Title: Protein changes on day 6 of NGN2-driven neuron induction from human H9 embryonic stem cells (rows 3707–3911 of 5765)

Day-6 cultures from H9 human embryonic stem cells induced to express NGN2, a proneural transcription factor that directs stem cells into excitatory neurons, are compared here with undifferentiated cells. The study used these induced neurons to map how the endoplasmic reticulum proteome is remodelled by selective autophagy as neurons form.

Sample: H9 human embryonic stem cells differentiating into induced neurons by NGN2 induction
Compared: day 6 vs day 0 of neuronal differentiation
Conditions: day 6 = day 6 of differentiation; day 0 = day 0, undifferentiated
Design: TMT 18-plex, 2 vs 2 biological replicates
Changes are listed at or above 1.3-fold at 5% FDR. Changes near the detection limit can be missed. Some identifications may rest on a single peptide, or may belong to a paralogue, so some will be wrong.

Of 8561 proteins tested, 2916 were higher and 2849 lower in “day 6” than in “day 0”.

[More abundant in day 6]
TRAPPC9 (Trafficking protein particle complex subunit 9) [1.7×, 2/2 agree]
RUFY2 (RUN and FYVE domain-containing protein 2) [1.7×, 2/2 agree]
GSK3A (Glycogen synthase kinase-3 alpha) [1.7×, 2/2 agree]
BCKDHB (2-oxoisovalerate dehydrogenase subunit beta, mitochondrial) [1.7×, 2/2 agree]
CDS2 (Phosphatidate cytidylyltransferase 2) [1.7×, 2/2 agree]
STN1 (CST complex subunit STN1) [1.7×, 2/2 agree]
COMMD4 (COMM domain-containing protein 4) [1.7×, 2/2 agree]
LPIN1 (Phosphatidate phosphatase LPIN1) [1.7×, 2/2 agree]
ITGA1 (Integrin alpha-1) [1.7×, 2/2 agree]
TP53BP1 (TP53-binding protein 1) [1.7×, 2/2 agree]
GPAM (Glycerol-3-phosphate acyltransferase 1, mitochondrial) [1.7×, 2/2 agree]
LMF2 (Lipase maturation factor 2) [1.7×, 2/2 agree]
TUBA4A (Tubulin alpha-4A chain) [1.7×, 2/2 agree]
CEP44 (Centrosomal protein of 44 kDa) [1.7×, 2/2 agree]
MAST3 (Microtubule-associated serine/threonine-protein kinase 3) [1.7×, 2/2 agree]
SIK2 (Serine/threonine-protein kinase SIK2) [1.7×, 2/2 agree]
FLVCR2 (Choline/ethanolamine transporter FLVCR2) [1.7×, 2/2 agree]
HEXA (Beta-hexosaminidase subunit alpha) [1.7×, 2/2 agree]
MSANTD2 (Myb/SANT-like DNA-binding domain-containing protein 2) [1.7×, 2/2 agree]
PRCP (Lysosomal Pro-X carboxypeptidase) [1.7×, 2/2 agree]
RAB40C (Ras-related protein Rab-40C) [1.7×, 2/2 agree]
TMEM263 (Transmembrane protein 263) [1.7×, 2/2 agree]
GNPTG (N-acetylglucosamine-1-phosphotransferase subunit gamma) [1.7×, 2/2 agree]
SH3PXD2A (SH3 and PX domain-containing protein 2A) [1.7×, 2/2 agree]
RALGAPA1 (Ral GTPase-activating protein subunit alpha-1) [1.7×, 2/2 agree]
DDA1 (DET1- and DDB1-associated protein 1) [1.7×, 2/2 agree]
ARL8B (ADP-ribosylation factor-like protein 8B) [1.7×, 2/2 agree]
E7EVH7 (readthrough, Kinesin light chain) [1.7×, 2/2 agree]
ALAD (Delta-aminolevulinic acid dehydratase) [1.7×, 2/2 agree]
PARVA (Alpha-parvin) [1.7×, 2/2 agree]
VPS11 (Vacuolar protein sorting-associated protein 11 homolog) [1.7×, 2/2 agree]
USE1 (Vesicle transport protein USE1) [1.7×, 2/2 agree]
BICC1 (Protein bicaudal C homolog 1) [1.7×, 2/2 agree]
TGM2 (Protein-glutamine gamma-glutamyltransferase 2) [1.7×, 2/2 agree]
VPS54 (Vacuolar protein sorting-associated protein 54) [1.7×, 2/2 agree]
ATP5F1E (ATP synthase F(1) complex subunit epsilon, mitochondrial) [1.7×, 2/2 agree]
IFT88 (Intraflagellar transport protein 88 homolog) [1.7×, 2/2 agree]
NYNRIN (Protein NYNRIN) [1.7×, 2/2 agree]
NTPCR (Cancer-related nucleoside-triphosphatase) [1.7×, 2/2 agree]
CDH4 (Cadherin-4) [1.7×, 2/2 agree]
MT-CO3 (Cytochrome c oxidase subunit 3) [1.7×, 2/2 agree]
SESN1 (Sestrin-1) [1.7×, 2/2 agree]
AGFG2 (Arf-GAP domain and FG repeat-containing protein 2) [1.7×, 2/2 agree]
HNRNPUL2 (Heterogeneous nuclear ribonucleoprotein U-like protein 2) [1.7×, 2/2 agree]
NPEPPS (Puromycin-sensitive aminopeptidase) [1.7×, 2/2 agree]
TIPRL (TIP41-like protein) [1.7×, 2/2 agree]
FRRS1 (Ferric-chelate reductase 1) [1.7×, 2/2 agree]
PRKAG1 (5'-AMP-activated protein kinase subunit gamma-1) [1.7×, 2/2 agree]
AKR1A1 (Aldo-keto reductase family 1 member A1) [1.7×, 2/2 agree]
PRDX1 (Peroxiredoxin-1) [1.7×, 2/2 agree]
RRAGB (Ras-related GTP-binding protein B) [1.7×, 2/2 agree]
ZDHHC18 (Palmitoyltransferase ZDHHC18) [1.7×, 2/2 agree]
RABGGTA (Geranylgeranyl transferase type-2 subunit alpha) [1.7×, 2/2 agree]
CAPZA1 (F-actin-capping protein subunit alpha-1) [1.7×, 2/2 agree]
ACOX2 (Peroxisomal acyl-coenzyme A oxidase 2) [1.7×, 2/2 agree]
ATF6B (Cyclic AMP-dependent transcription factor ATF-6 beta) [1.7×, 2/2 agree]
AREL1 (Apoptosis-resistant E3 ubiquitin protein ligase 1) [1.7×, 2/2 agree]
PLCD3 (1-phosphatidylinositol 4,5-bisphosphate phosphodiesterase delta-3) [1.7×, 2/2 agree]
RNH1 (Ribonuclease inhibitor) [1.7×, 2/2 agree]
PPP1R13B (Apoptosis-stimulating of p53 protein 1) [1.7×, 2/2 agree]
VBP1 (Prefoldin subunit 3) [1.7×, 2/2 agree]
LIMS1 (LIM and senescent cell antigen-like-containing domain protein 1) [1.7×, 2/2 agree]
TRAM2 (Translocating chain-associated membrane protein 2) [1.7×, 2/2 agree]
WDR19 (WD repeat-containing protein 19) [1.7×, 2/2 agree]
GLCCI1 (Glucocorticoid-induced transcript 1 protein) [1.7×, 2/2 agree]
AGPAT1 (1-acyl-sn-glycerol-3-phosphate acyltransferase alpha) [1.7×, 2/2 agree]
HMBOX1 (Homeobox-containing protein 1) [1.7×, 2/2 agree]
YIF1A (Protein YIF1A) [1.7×, 2/2 agree]
SGSM3 (Small G protein signaling modulator 3) [1.7×, 2/2 agree]
ATP6V1H (V-type proton ATPase subunit H) [1.7×, 2/2 agree]
RBSN (Rabenosyn-5) [1.7×, 2/2 agree]
TSC1 (Hamartin) [1.7×, 2/2 agree]
RMND1 (Required for meiotic nuclear division protein 1 homolog) [1.7×, 2/2 agree]
PLBD2 (Putative phospholipase B-like 2) [1.7×, 2/2 agree]
KIFAP3 (Kinesin-associated protein 3) [1.7×, 2/2 agree]
ACAD10 (Acyl-CoA dehydrogenase family member 10) [1.7×, 2/2 agree]
CASP7 (Caspase-7) [1.7×, 2/2 agree]
DYRK1A (Dual specificity tyrosine-phosphorylation-regulated kinase 1A) [1.7×, 2/2 agree]
CTNNA2 (Catenin alpha-2) [1.7×, 2/2 agree]
PRKACA (cAMP-dependent protein kinase catalytic subunit alpha) [1.7×, 2/2 agree]
MIGA2 (Mitoguardin 2) [1.7×, 2/2 agree]
DGUOK (Deoxyguanosine kinase, mitochondrial) [1.7×, 2/2 agree]
TMEM63C (Osmosensitive cation channel TMEM63C) [1.7×, 2/2 agree]
RPS6KA3 (Ribosomal protein S6 kinase alpha-3) [1.7×, 2/2 agree]
DPYSL2 (Isoform of Q16555, Dihydropyrimidinase-related protein 2) [1.7×, 2/2 agree]
PRPF19 (Pre-mRNA-processing factor 19) [1.7×, 2/2 agree]
DOCK1 (Isoform of Q14185, Dedicator of cytokinesis protein 1) [1.7×, 2/2 agree]
TLNRD1 (Talin rod domain-containing protein 1) [1.7×, 2/2 agree]
PPIP5K1 (Inositol hexakisphosphate and diphosphoinositol-pentakisphosphate kinase 1) [1.7×, 2/2 agree]
IFT25 (Intraflagellar transport protein 25 homolog) [1.7×, 2/2 agree]
UBXN11 (UBX domain-containing protein 11) [1.7×, 2/2 agree]
ARHGAP35 (Rho GTPase-activating protein 35) [1.7×, 2/2 agree]
LCA5 (Lebercilin) [1.7×, 2/2 agree]
RPS6KA2 (Ribosomal protein S6 kinase alpha-2) [1.7×, 2/2 agree]
FUNDC2 (FUN14 domain-containing protein 2) [1.7×, 2/2 agree]
SIDT2 (SID1 transmembrane family member 2) [1.7×, 2/2 agree]
CAMK2B (Calcium/calmodulin-dependent protein kinase type II subunit beta) [1.7×, 2/2 agree]
COL7A1 (Collagen alpha-1(VII) chain) [1.7×, 2/2 agree]
ATP11A (Phospholipid-transporting ATPase IH) [1.7×, 2/2 agree]
PTPRF (Receptor-type tyrosine-protein phosphatase F) [1.7×, 2/2 agree]
VIPAS39 (Spermatogenesis-defective protein 39 homolog) [1.7×, 2/2 agree]
ACVR1B (Activin receptor type-1B) [1.7×, 2/2 agree]

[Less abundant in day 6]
SARS2 (Serine--tRNA ligase, mitochondrial) [1.6×, 2/2 agree]
AAMP (Angio-associated migratory cell protein) [1.6×, 2/2 agree]
EIF3B (Eukaryotic translation initiation factor 3 subunit B) [1.6×, 2/2 agree]
NFATC2IP (NFATC2-interacting protein) [1.6×, 2/2 agree]
ACAT2 (Acetyl-CoA acetyltransferase, cytosolic) [1.6×, 2/2 agree]
EIF2A (Eukaryotic translation initiation factor 2A) [1.6×, 2/2 agree]
DENND10 (DENN domain-containing protein 10) [1.6×, 2/2 agree]
RFLNB (Refilin-B) [1.6×, 2/2 agree]
PDIA5 (Protein disulfide-isomerase A5) [1.6×, 2/2 agree]
POR (NADPH--cytochrome P450 reductase) [1.6×, 2/2 agree]
EIF4A1 (Eukaryotic initiation factor 4A-I) [1.6×, 2/2 agree]
DDX31 (ATP-dependent DNA helicase DDX31) [1.6×, 2/2 agree]
APRT (Adenine phosphoribosyltransferase) [1.6×, 2/2 agree]
KLHL18 (Kelch-like protein 18) [1.6×, 2/2 agree]
HECTD1 (Isoform of Q9ULT8, HECT-type E3 ubiquitin transferase) [1.6×, 2/2 agree]
EIF3D (Eukaryotic translation initiation factor 3 subunit D) [1.6×, 2/2 agree]
TXNDC5 (Thioredoxin domain-containing protein 5) [1.6×, 2/2 agree]
FNDC3B (Fibronectin type III domain-containing protein 3B) [1.6×, 2/2 agree]
HSP90B1 (Endoplasmin) [1.6×, 2/2 agree]
KRI1 (Protein KRI1 homolog) [1.6×, 2/2 agree]
DNPEP (Aspartyl aminopeptidase) [1.6×, 2/2 agree]
SBK1 (Serine/threonine-protein kinase SBK1) [1.6×, 2/2 agree]
GSR (Glutathione reductase, mitochondrial) [1.6×, 2/2 agree]
FBLN1 (Fibulin-1) [1.6×, 2/2 agree]
NUDT22 (Uridine diphosphate glucose pyrophosphatase NUDT22) [1.6×, 2/2 agree]
EP300 (Histone acetyltransferase p300) [1.6×, 2/2 agree]
PUS3 (tRNA pseudouridine(38/39) synthase) [1.6×, 2/2 agree]
PHLDB1 (Pleckstrin homology-like domain family B member 1) [1.6×, 2/2 agree]
TYW1 (S-adenosyl-L-methionine-dependent tRNA 4-demethylwyosine synthase TYW1) [1.6×, 2/2 agree]
FUOM (Fucose mutarotase) [1.6×, 2/2 agree]
CDC14B (Dual specificity protein phosphatase CDC14B) [1.6×, 2/2 agree]
CEP131 (Centrosomal protein of 131 kDa) [1.6×, 2/2 agree]
TTLL5 (Tubulin polyglutamylase TTLL5) [1.6×, 2/2 agree]
ATP6AP2 (Renin receptor) [1.6×, 2/2 agree]
MINDY2 (Ubiquitin carboxyl-terminal hydrolase MINDY-2) [1.6×, 2/2 agree]
MMADHC (Cobalamin trafficking protein CblD) [1.6×, 2/2 agree]
ANKRD52 (Serine/threonine-protein phosphatase 6 regulatory ankyrin repeat subunit C) [1.6×, 2/2 agree]
TPD52L2 (Tumor protein D54) [1.6×, 2/2 agree]
RRP1B (Ribosomal RNA processing protein 1 homolog B) [1.6×, 2/2 agree]
LRR1 (Leucine-rich repeat protein 1) [1.6×, 2/2 agree]
PHF14 (PHD finger protein 14) [1.6×, 2/2 agree]
WDR77 (Methylosome protein WDR77) [1.6×, 2/2 agree]
DOCK9 (Dedicator of cytokinesis protein 9) [1.6×, 2/2 agree]
EXTL2 (Exostosin-like 2) [1.6×, 2/2 agree]
POGZ (Pogo transposable element with ZNF domain) [1.6×, 2/2 agree]
RPS26P11 (Putative ribosomal protein eS26-like) [1.6×, 2/2 agree]
PGRMC2 (Membrane-associated progesterone receptor component 2) [1.6×, 2/2 agree]
MAGI1 (Membrane-associated guanylate kinase, WW and PDZ domain-containing protein 1) [1.6×, 2/2 agree]
THOC1 (THO complex subunit 1) [1.6×, 2/2 agree]
DDX39A (ATP-dependent RNA helicase DDX39A) [1.6×, 2/2 agree]
BCKDK (Branched-chain alpha-ketoacid dehydrogenase kinase) [1.6×, 2/2 agree]
KIFBP (KIF-binding protein) [1.6×, 2/2 agree]
ST6GALNAC3 (Alpha-N-acetylgalactosaminide alpha-2,6-sialyltransferase 3) [1.6×, 2/2 agree]
STAU1 (Double-stranded RNA-binding protein Staufen homolog 1) [1.6×, 2/2 agree]
EPHA10 (Ephrin type-A receptor 10) [1.6×, 2/2 agree]
ZFYVE21 (Zinc finger FYVE domain-containing protein 21) [1.6×, 2/2 agree]
DUT (Deoxyuridine 5'-triphosphate nucleotidohydrolase, mitochondrial) [1.6×, 2/2 agree]
RSU1 (Ras suppressor protein 1) [1.6×, 2/2 agree]
SCUBE2 (Signal peptide, CUB and EGF-like domain-containing protein 2) [1.6×, 2/2 agree]
MCM4 (DNA replication licensing factor MCM4) [1.6×, 2/2 agree]
ZNF564 (Zinc finger protein 564) [1.6×, 2/2 agree]
MPHOSPH8 (M-phase phosphoprotein 8) [1.6×, 2/2 agree]
PGAM5 (Serine/threonine-protein phosphatase PGAM5, mitochondrial) [1.6×, 2/2 agree]
RBM25 (RNA-binding protein 25) [1.6×, 2/2 agree]
LRRN2 (Leucine-rich repeat neuronal protein 2) [1.6×, 2/2 agree]
TMEM177 (Transmembrane protein 177) [1.6×, 2/2 agree]
PLXNB1 (Plexin-B1) [1.6×, 2/2 agree]
CEP135 (Centrosomal protein of 135 kDa) [1.6×, 2/2 agree]
TAX1BP3 (Tax1-binding protein 3) [1.6×, 2/2 agree]
FASTKD3 (FAST kinase domain-containing protein 3, mitochondrial) [1.6×, 2/2 agree]
MCF2L (Guanine nucleotide exchange factor DBS) [1.6×, 2/2 agree]
ZNF808 (Zinc finger protein 808) [1.6×, 2/2 agree]
RTN4IP1 (NAD(P)H oxidoreductase RTN4IP1, mitochondrial) [1.6×, 2/2 agree]
RIDA (2-iminobutanoate/2-iminopropanoate deaminase) [1.6×, 2/2 agree]
LIG3 (DNA ligase 3) [1.6×, 2/2 agree]
ECE1 (Endothelin-converting enzyme 1) [1.6×, 2/2 agree]
ATP6V0A2 (V-type proton ATPase 116 kDa subunit a 2) [1.6×, 2/2 agree]
CCNA2 (Cyclin-A2) [1.6×, 2/2 agree]
CARHSP1 (Calcium-regulated heat-stable protein 1) [1.6×, 2/2 agree]
HAUS2 (HAUS augmin-like complex subunit 2) [1.6×, 2/2 agree]
GCC2 (GRIP and coiled-coil domain-containing protein 2) [1.6×, 2/2 agree]
BEND3 (BEN domain-containing protein 3) [1.6×, 2/2 agree]
CYC1 (Cytochrome c1, heme protein, mitochondrial) [1.6×, 2/2 agree]
FDPS (Farnesyl pyrophosphate synthase) [1.6×, 2/2 agree]
OGT (UDP-N-acetylglucosamine--peptide N-acetylglucosaminyltransferase 110 kDa subunit) [1.6×, 2/2 agree]
OCIAD1 (OCIA domain-containing protein 1) [1.6×, 2/2 agree]
GCN1 (Stalled ribosome sensor GCN1) [1.6×, 2/2 agree]
GSPT2 (Eukaryotic peptide chain release factor GTP-binding subunit ERF3B) [1.6×, 2/2 agree]
USP19 (Ubiquitin carboxyl-terminal hydrolase 19) [1.6×, 2/2 agree]
KCTD9 (BTB/POZ domain-containing protein KCTD9) [1.6×, 2/2 agree]
CAAP1 (Caspase activity and apoptosis inhibitor 1) [1.6×, 2/2 agree]
PPT1 (Palmitoyl-protein thioesterase 1) [1.6×, 2/2 agree]
ZNF397 (Zinc finger protein 397) [1.6×, 2/2 agree]
RNASEH1 (Ribonuclease H1) [1.6×, 2/2 agree]
WDR83 (WD repeat domain-containing protein 83) [1.6×, 2/2 agree]
MLF2 (Myeloid leukemia factor 2) [1.6×, 2/2 agree]
FGFR1 (Fibroblast growth factor receptor 1) [1.6×, 2/2 agree]
MYO19 (Unconventional myosin-XIX) [1.6×, 2/2 agree]
RPS24 (Small ribosomal subunit protein eS24) [1.6×, 2/2 agree]
HSPA14 (Heat shock 70 kDa protein 14) [1.6×, 2/2 agree]
DMAC1 (Distal membrane-arm assembly complex protein 1) [1.6×, 2/2 agree]
OVCA2 (Esterase OVCA2) [1.6×, 2/2 agree]
VGF (Neurosecretory protein VGF) [1.6×, 2/2 agree]